## SNX9 Sorting nexin-9, Homo sapiens [Q9Y5X1] (entries 1 to 276 of 829)

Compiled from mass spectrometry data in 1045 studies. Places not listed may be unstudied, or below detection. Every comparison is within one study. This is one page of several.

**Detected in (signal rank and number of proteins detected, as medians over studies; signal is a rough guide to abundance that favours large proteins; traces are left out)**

* cultured adipocytes  no. 270 of 6000 (1 study)
* gingival fibroblasts (Homo sapiens with Human alphaherpesvirus 1)  no. 360 of 5200 (1 study)
* Tig120 fibroblasts  no. 360 of 3500 (1 study)
* osteoblasts  no. 540 of 7100 (1 study)
* TIG-3 cells  no. 580 of 6700 (1 study)
* skeletal muscle myotubes  no. 430 of 3400 (2 studies, 330 to 540)
* foreskin fibroblasts  no. 410 of 3000 (3 studies, 390 to 1300)
* skin fibroblasts  no. 520 of 4100 (9 studies, middle half 380 to 730)
* myospheres  no. 410 of 2500 (1 study)
* SK-MEL-239 cells  no. 570 of 4700 (1 study)
* HFFF-TERT fibroblasts (Homo sapiens with Human betaherpesvirus 5)  no. 710 of 7000 (2 studies, 610 to 820)
* fibroblasts (Homo sapiens with human cytomegalovirus)  no. 690 of 6600 (1 study)
* MRC-5 cells (Homo sapiens with Simian adenovirus Y25 with Severe acute respiratory syndrome coronavirus 2)  no. 660 of 5900 (1 study)
* SGBS preadipocytes  no. 480 of 2600 (1 study)
* fibroblasts (Homo sapiens with Murine respirovirus)  no. 800 of 7300 (1 study)
* dermal fibroblasts  no. 720 of 5300 (10 studies, middle half 600 to 970)
* THP-1 macrophages (Homo sapiens with Vaccinia virus)  no. 850 of 7200 (1 study)
* fibroblasts  no. 760 of 5700 (6 studies, 390 to 1800)
* HFFF-TERT fibroblasts (Homo sapiens with human cytomegalovirus)  no. 820 of 5800 (1 study)
* SK-MEL-28 cells  no. 1100 of 11000 (1 study)
* intestinal epithelial cell monolayers  no. 840 of 5500 (1 study)
* BT40 cells  no. 770 of 4600 (1 study)
* thoracic aorta  no. 970 of 6800 (1 study)
* HFFF-TERT fibroblasts  no. 980 of 6900 (2 studies, 830 to 1100)
* SNU-C5 cells (Homo sapiens with Escherichia coli)  no. 1100 of 9100 (1 study)
* MNT-1 cells  no. 920 of 5800 (2 studies, 700 to 1100)
* synovial membrane  no. 1000 of 7000 (1 study)
* cervical squamous cell carcinoma cells  no. 980 of 6300 (1 study)
* SNU-C5 cells  no. 1100 of 8000 (1 study)
* pleura  no. 920 of 5500 (1 study)
* luminal progenitor cells  no. 950 of 5800 (1 study)
* HFFF-TERT fibroblasts (Homo sapiens with Vaccinia virus)  no. 1100 of 6900 (2 studies, 860 to 1200)
* microglia  no. 1100 of 7200 (1 study)
* bone marrow mesenchymal stromal cells  no. 900 of 4800 (2 studies, 620 to 1200)
* blood outgrowth endothelial cells  no. 1200 of 8300 (1 study)
* renal proximal tubular epithelial cells (Homo sapiens with BK polyomavirus)  no. 1100 of 7500 (1 study)
* THP-1 cells (Homo sapiens with Mycobacterium marinum)  no. 730 of 3100 (1 study)
* decidua  no. 580 of 1900 (1 study)
* GAMG cells  no. 1100 of 7000 (2 studies, 880 to 1400)
* brown adipocytes  no. 760 of 3100 (1 study)
* renal proximal tubular epithelial cells  no. 1200 of 7500 (1 study)
* intestinal organoid monolayers (Homo sapiens with microbial community)  no. 1100 of 6300 (1 study)
* HFFF2 cells (Homo sapiens with Human betaherpesvirus 5)  no. 1200 of 6800 (1 study)
* cartilage chondrocytes  no. 790 of 3100 (1 study)
* sperm  no. 960 of 4500 (6 studies, 540 to 2200)
* EGI-1 cells  no. 1100 of 5800 (1 study)
* DAOY cells  no. 1100 of 5900 (2 studies, 980 to 1200)
* lung microvascular endothelial cells  no. 980 of 4600 (1 study)
* bone marrow mesenchymal stem cells  no. 1100 of 5500 (2 studies, 590 to 1600)
* HFFF2 cells  no. 1200 of 6700 (1 study)
* Hs 578T cells  no. 1100 of 5600 (2 studies, 980 to 1200)
* BJ-5ta cells  no. 1200 of 6400 (1 study)
* articular chondrocytes  no. 1300 of 7200 (1 study)
* HFF-1 cells (Homo sapiens with Monkeypox virus)  no. 830 of 3000 (1 study)
* synovial fibroblasts  no. 970 of 4100 (2 studies, 440 to 1500)
* mature monocyte-derived dendritic cells (Homo sapiens with human herpesvirus 1)  no. 930 of 3800 (1 study)
* dermal microvascular endothelial cells  no. 1200 of 6700 (2 studies, 1200 to 1300)
* fibroblastic foci  no. 800 of 2700 (1 study)
* chronic lymphocytic leukemia cells  no. 960 of 3800 (3 studies, 960 to 1600)
* cardiac endothelial cells  no. 1400 of 8400 (1 study)
* 1BR3-hTERT cells  no. 1300 of 7400 (1 study)
* kidney endothelial cells  no. 1400 of 8500 (1 study)
* liver metastasis  no. 1300 of 7000 (1 study)
* lung endothelial cells  no. 1500 of 8500 (1 study)
* meibomian gland carcinoma cells  no. 980 of 3800 (1 study)
* hTERT RPE-1 cells  no. 1300 of 7100 (3 studies, 1100 to 1700)
* MRC-5 cells  no. 1100 of 4700 (2 studies, 680 to 1500)
* NCI-H660 cells  no. 1600 of 9500 (1 study)
* liver endothelial cells  no. 1500 of 8400 (1 study)
* placenta barrier model  no. 1400 of 7000 (1 study)
* adipose-derived stem cells  no. 900 of 3100 (1 study)
* pancreas  no. 1300 of 6200 (3 studies, 1200 to 1800)
* LS180 cells  no. 1700 of 11000 (1 study)
* SKOV3-IP1 cells  no. 1300 of 6300 (1 study)
* H4 neuroglioma cells  no. 960 of 3500 (1 study)
* giant cell tumor of bone cells  no. 1400 of 7000 (1 study)
* cancer-associated fibroblasts  no. 1400 of 6700 (2 studies, 1200 to 1600)
* HK-2 cells (Homo sapiens with Severe acute respiratory syndrome coronavirus 2)  no. 1100 of 4300 (1 study)
* cholangiocytes  no. 1400 of 7500 (1 study)
* PSN1 cells  no. 1600 of 8900 (1 study)
* BT-20 cells  no. 1300 of 6000 (2 studies, 880 to 1700)
* iris  no. 880 of 2800 (1 study)
* MelJuSo cells  no. 1400 of 6700 (1 study)
* AsPC-1 cells  no. 1200 of 5300 (2 studies, 1100 to 1300)
* DKFZ-BT40 cells  no. 1300 of 5600 (1 study)
* NCI-H929 cells  no. 1600 of 8500 (1 study)
* SNU-423 cells  no. 1400 of 6600 (1 study)
* SK-OV-3 cells  no. 1100 of 4400 (4 studies, 740 to 1900)
* placental villi  no. 980 of 3200 (1 study)
* HUVEC  no. 1300 of 6000 (7 studies, 1000 to 2400)
* organotypic epidermis  no. 1400 of 6700 (1 study)
* brain endothelial cells  no. 1600 of 8500 (1 study)
* NB1 cells  no. 1600 of 8300 (2 studies, 1500 to 1700)
* 2-cell embryo  no. 1400 of 6100 (1 study)
* BT-549 cells  no. 1400 of 5900 (4 studies, 360 to 1800)
* placental villi (Homo sapiens with Zika virus)  no. 1000 of 3200 (1 study)
* kidney tubular epithelial cells  no. 1700 of 9200 (1 study)
* monocyte-derived mature dendritic cells (Homo sapiens with Human alphaherpesvirus 1)  no. 1100 of 3900 (1 study)
* mitral valve  no. 990 of 3000 (1 study)
* pancreatic tumor  no. 1300 of 5100 (4 studies, 790 to 1600)
* COR-L24 cells  no. 1700 of 8500 (1 study)
* JJN-3 cells  no. 1700 of 8400 (1 study)
* aortic smooth muscle cells  no. 1400 of 5300 (1 study)
* kidney tubulointerstitium  no. 1500 of 6800 (1 study)
* iPSC-derived endothelial cells  no. 1500 of 6700 (1 study)
* LM3 cells  no. 1400 of 5300 (1 study)
* fibroblasts (Homo sapiens with Human betaherpesvirus 5)  no. 1600 of 6900 (1 study)
* JHOC-5 cells  no. 1600 of 6900 (2 studies, 1400 to 1800)
* aortic endothelial cells  no. 1500 of 6100 (2 studies, 1300 to 1700)
* bone marrow stromal stem cells  no. 1200 of 3700 (1 study)
* coronary artery smooth muscle cells  no. 1200 of 3800 (1 study)
* tumor  no. 1500 of 6200 (1 study)
* valve interstitial cells  no. 1700 of 7600 (1 study)
* bile duct  no. 1300 of 4600 (1 study)
* endothelial cells  no. 1300 of 4300 (1 study)
* metastatic pancreatic ductal adenocarcinoma tumor  no. 1600 of 7000 (1 study)
* Hep3B2.1-7 cells  no. 1600 of 6600 (1 study)
* HPAC cells  no. 1500 of 6100 (1 study)
* uterosacral ligament  no. 580 of 870 (1 study)
* NCI-H1568 cells  no. 1700 of 7200 (1 study)
* DKFZ-BT66 cells  no. 1500 of 5700 (1 study)
* K562 cells  no. 1600 of 5900 (23 studies, middle half 1300 to 2000)
* monocyte-derived mature dendritic cells  no. 1300 of 3900 (1 study)
* colorectal cancer organoids  no. 1600 of 6200 (3 studies, 800 to 2200)
* MDA-MB-415 cells  no. 1300 of 4000 (1 study)
* QBI-293 cells  no. 1700 of 7000 (1 study)
* ovarian clear cell carcinoma cells  no. 1600 of 6100 (1 study)
* temporal artery  no. 1300 of 4200 (1 study)
* liver sinusoidal endothelial cells  no. 1700 of 6800 (1 study)
* KM12L4a cells  no. 1500 of 5600 (1 study)
* THP-1 macrophages  no. 1400 of 4800 (9 studies, middle half 780 to 1800)
* RPMI-8226 cells  no. 1600 of 6200 (2 studies, 1300 to 1900)
* SU.86.86 cells  no. 1800 of 7900 (1 study)
* prostate cancer organoids  no. 1700 of 7100 (1 study)
* U-87 MG cells  no. 1500 of 5200 (4 studies, 1200 to 1800)
* internal thoracic artery endothelial cells  no. 1100 of 3000 (1 study)
* ARPE-19 cells  no. 1700 of 6600 (2 studies, 1600 to 1700)
* IMR-90 cells  no. 1800 of 7500 (1 study)
* T24 cells  no. 1400 of 4400 (4 studies, 960 to 1700)
* HFF-1 cells  no. 1400 of 4700 (4 studies, 810 to 2300)
* hepatic stellate cells  no. 1700 of 6400 (1 study)
* pancreatic neuroendocrine neoplasm  no. 1700 of 7000 (1 study)
* OKF6/TERT1 cells  no. 1300 of 4100 (1 study)
* carotid atherosclerotic plaque  no. 1200 of 3000 (2 studies, 870 to 1400)
* urinary bladder  no. 1400 of 4600 (1 study)
* glioblastoma cells  no. 1700 of 6800 (4 studies, 700 to 2700)
* Panc-1 cells  no. 1700 of 6200 (6 studies, 1400 to 2300)
* SW480 cells  no. 1700 of 6700 (8 studies, middle half 1400 to 2200)
* iPSC-derived macrophages  no. 1400 of 4500 (4 studies, 900 to 1800)
* umbilical vein endothelial cells  no. 1600 of 5600 (4 studies, 1100 to 2100)
* subcutaneous adipose tissue  no. 1300 of 3900 (3 studies, 880 to 1600)
* urothelial cells  no. 1800 of 7500 (1 study)
* mesenchymal stem cells  no. 1500 of 4800 (4 studies, 1100 to 2100)
* CaOV3 cells  no. 1500 of 5000 (1 study)
* prostate tumor orthograft (Homo sapiens with Mus musculus)  no. 1200 of 3000 (1 study)
* blood  no. 1200 of 3400 (1 study)
* H1299 cells  no. 1800 of 7300 (3 studies, 1600 to 1800)
* exocrine pancreas  no. 1600 of 5800 (2 studies, 1500 to 1800)
* urothelial cells (Homo sapiens with BK polyomavirus)  no. 1900 of 7500 (1 study)
* enteroids  no. 1700 of 6300 (1 study)
* HK-2 cells  no. 1500 of 4600 (2 studies, 1000 to 1900)
* bronchial epithelial cells (Homo sapiens with Severe acute respiratory syndrome coronavirus 2)  no. 1600 of 5400 (1 study)
* mesangial cells  no. 1800 of 6800 (1 study)
* naive T cells  no. 1600 of 5400 (1 study)
* dental pulp stem cells  no. 1400 of 4400 (1 study)
* lentoid bodies  no. 2000 of 8700 (1 study)
* iPSC-derived astrocytes (Homo sapiens with JC polyomavirus)  no. 1900 of 7600 (1 study)
* ovarian carcinoma  no. 1400 of 4400 (1 study)
* SW620 cells  no. 1800 of 6700 (4 studies, 1300 to 2200)
* osteosarcoma cells  no. 1800 of 7100 (1 study)
* infrarenal aorta  no. 1100 of 2300 (1 study)
* liver spheroids  no. 1700 of 5900 (1 study)
* iPSC-derived microglia  no. 1500 of 4800 (4 studies, 1100 to 2300)
* germinal vesicle oocytes  no. 1700 of 6000 (1 study)
* blood platelets  no. 1200 of 3200 (3 studies, 990 to 1500)
* monocyte-derived mature dendritic cells (Homo sapiens with Human alphaherpesvirus 2)  no. 1400 of 3900 (1 study)
* midbrain organoids  no. 1800 of 6300 (1 study)
* HFF cells infected with parasites (Toxoplasma gondii with Homo sapiens)  no. 1400 of 4000 (1 study)
* SaOS-2 cells  no. 1900 of 7000 (1 study)
* CD4+ T cells  no. 2000 of 7700 (3 studies, 1800 to 2300)
* HFE145 cells  no. 1100 of 2400 (1 study)
* bronchial epithelial cells (Homo sapiens with Severe acute respiratory syndrome-related coronavirus)  no. 1700 of 5400 (1 study)
* retinal pigment epithelium  no. 1900 of 7100 (1 study)
* tonsil  no. 1600 of 5000 (1 study)
* mature monocyte-derived dendritic cells (Homo sapiens with human herpesvirus 2)  no. 1400 of 3800 (1 study)
* GSC456 glioblastoma stem cells  no. 1900 of 7000 (1 study)
* GP2d cells  no. 1800 of 6200 (1 study)
* SUIT-2.028 cells  no. 950 of 1700 (1 study)
* macrophages  no. 1400 of 3600 (2 studies, 1300 to 1400)
* D283 Med cells  no. 2200 of 9600 (1 study)
* SNU-387 cells  no. 1800 of 6300 (2 studies, 1700 to 1900)
* esophagus  no. 1700 of 5800 (3 studies, 1100 to 2100)
* H460 cells  no. 1900 of 6500 (1 study)
* colorectal tumor  no. 1500 of 4000 (5 studies, 1000 to 1600)
* HEK293 cells  no. 1900 of 6700 (38 studies, middle half 1300 to 2300)
* cardiac fibroblasts  no. 1300 of 3200 (2 studies, 1300 to 1400)
* TT cells  no. 2100 of 8100 (1 study)
* glioma stem cells  no. 1900 of 7000 (3 studies, 1900 to 3100)
* NCI-H838 cells  no. 1300 of 3100 (1 study)
* white matter  no. 1700 of 5200 (2 studies, 1400 to 1900)
* HFF-1 cells (Homo sapiens with Human betaherpesvirus 5)  no. 1700 of 5100 (1 study)
* circulating osteoprogenitor cells  no. 1200 of 2900 (1 study)
* olfactory mucosa  no. 1300 of 3300 (1 study)
* skin  no. 1400 of 3600 (8 studies, middle half 1100 to 1800)
* breast  no. 1500 of 4200 (4 studies, 1200 to 1800)
* MDA-MB-231-LM2 cells  no. 1800 of 5600 (1 study)
* U2OS cells  no. 1900 of 6500 (14 studies, middle half 1600 to 2600)
* SU-DIPGXIII cells  no. 1200 of 2600 (1 study)
* BT-474 cells  no. 1800 of 5800 (4 studies, 1500 to 2100)
* induced neurons  no. 2100 of 7600 (3 studies, 1500 to 3400)
* OVCAR-8 cells  no. 1900 of 6000 (3 studies, 1300 to 2100)
* femoral artery  no. 1400 of 3600 (1 study)
* HUVEC-CS cells  no. 1800 of 5900 (1 study)
* ovarian tumor  no. 2100 of 7300 (3 studies, 1700 to 2900)
* SK-N-SH cells (Homo sapiens with Severe acute respiratory syndrome coronavirus 2)  no. 1600 of 4600 (1 study)
* kidney cortex  no. 1600 of 4600 (2 studies, 1600 to 1700)
* MEL202 R625G-DEG cells  no. 2100 of 7900 (1 study)
* WI-38 cells  no. 1200 of 2500 (1 study)
* pericytes  no. 1900 of 6500 (1 study)
* Panc 10.05 cells  no. 1800 of 5500 (1 study)
* pancreatic tumor stroma  no. 1100 of 1900 (1 study)
* UPMM2 cells  no. 1300 of 3000 (1 study)
* pancreatic stroma  no. 1800 of 5300 (1 study)
* mature monocyte-derived dendritic cells  no. 1500 of 3800 (1 study)
* HCT116 cells  no. 1800 of 5700 (29 studies, middle half 1500 to 2200)
* heart left ventricle  no. 2000 of 6800 (2 studies, 1700 to 2300)
* peripheral blood mononuclear cells  no. 1900 of 6100 (4 studies, 1200 to 2900)
* kidney  no. 1500 of 3900 (5 studies, 1100 to 1800)
* oral squamous cell carcinoma  no. 1700 of 4600 (1 study)
* monocyte-derived macrophages  no. 1700 of 5000 (8 studies, middle half 1500 to 1900)
* trophectoderm stem cells  no. 1400 of 3000 (1 study)
* SiHa cells (Homo sapiens with Human papillomavirus type 16)  no. 1600 of 3900 (1 study)
* occipital cortex  no. 1500 of 3800 (1 study)
* RPTEC/TERT1 cells  no. 1600 of 4000 (1 study)
* bone marrow reticulocytes  no. 1000 of 1700 (1 study)
* occipital artery  no. 1600 of 4200 (1 study)
* 1411H cells  no. 1100 of 2100 (1 study)
* platelets  no. 1500 of 3500 (5 studies, 1300 to 1900)
* bronchial epithelial cells  no. 1900 of 5500 (1 study)
* Patu-T cells  no. 1300 of 2800 (1 study)
* bone marrow mesenchymal progenitor cells  no. 1500 of 3500 (1 study)
* Merkel cell carcinoma xenograft tumor (Homo sapiens with Mus musculus)  no. 2600 of 11000 (1 study)
* HEK293 Flp-In cells  no. 2300 of 8400 (1 study)
* RD cells  no. 2200 of 7700 (2 studies, 1300 to 3100)
* lung adenocarcinoma cells  no. 2100 of 7100 (2 studies, 1500 to 2800)
* MEG-01 cells  no. 2200 of 7300 (2 studies, 1800 to 2500)
* K029A cells  no. 2100 of 6600 (1 study)
* KM12SM cells  no. 2100 of 6700 (1 study)
* 143B cells  no. 1700 of 4500 (1 study)
* induced regulatory T cells  no. 1500 of 3500 (1 study)
* keratinocytes  no. 1600 of 4100 (4 studies, 1100 to 2200)
* low-grade serous ovarian carcinoma cell lines  no. 1900 of 5500 (1 study)
* adrenal gland  no. 2100 of 6300 (3 studies, 1800 to 2600)
* mural thrombus  no. 1100 of 1700 (1 study)
* UT-7 cells  no. 2000 of 5900 (1 study)
* A-498 cells  no. 1900 of 5300 (2 studies, 1800 to 2000)
* stratum corneum  no. 1600 of 3500 (1 study)
* appendix  no. 1200 of 2000 (1 study)
* UMRC-2 cells  no. 1300 of 2400 (1 study)
* AC16 cells (Homo sapiens with Severe acute respiratory syndrome coronavirus 2)  no. 1700 of 4400 (1 study)
* jejunal enterocytes  no. 2100 of 6200 (1 study)
* liver  no. 1800 of 4800 (17 studies, middle half 1700 to 2100)
* memory T cells  no. 2000 of 5500 (1 study)
* limbal epithelial stem cells  no. 1700 of 4100 (1 study)
* A1847 cells  no. 1700 of 4400 (1 study)
* olfactory neuroepithelial cells  no. 1400 of 2900 (1 study)
* Caco-2 cells  no. 1900 of 5200 (5 studies, 1400 to 3300)
* SW480 and SW620 cells  no. 1600 of 3700 (1 study)
* brain microvascular endothelial cells  no. 1900 of 4900 (5 studies, 1500 to 2100)
* colon  no. 1800 of 4400 (6 studies, 1300 to 2200)
* OV81.2 cells  no. 2300 of 7200 (1 study)
* right atrium  no. 1900 of 5200 (2 studies, 1900 to 2000)
* pericytes (Homo sapiens with Human immunodeficiency virus 1 with Severe acute respiratory syndrome coronavirus 2)  no. 2200 of 6500 (1 study)
* MDA-MB-436 cells  no. 1100 of 1600 (1 study)
* KYSE-270 cells  no. 2400 of 8300 (1 study)
* tear fluid  no. 1500 of 3100 (4 studies, 820 to 1900)